Arabidopsis thaliana FAD/NAD(P)-binding oxidoreductase family protein (CTF2B)

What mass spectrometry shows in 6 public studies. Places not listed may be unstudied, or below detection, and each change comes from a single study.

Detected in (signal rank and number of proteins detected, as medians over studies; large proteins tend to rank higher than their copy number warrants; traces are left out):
leaf | #2100 of 3700 (1 study)
seedling | #4000 of 6300 (2 studies, 3800 to 4100)
whole plant | #5800 of 10000 (1 study)

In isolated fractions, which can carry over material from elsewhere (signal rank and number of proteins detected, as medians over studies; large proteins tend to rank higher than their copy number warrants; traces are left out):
leaf, thylakoid membranes | #560 of 2000 (1 study)

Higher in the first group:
whole Arabidopsis thaliana plants; var1-1 mutant vs wild type, under cold stress at 12 °C: 6.1× (n=3)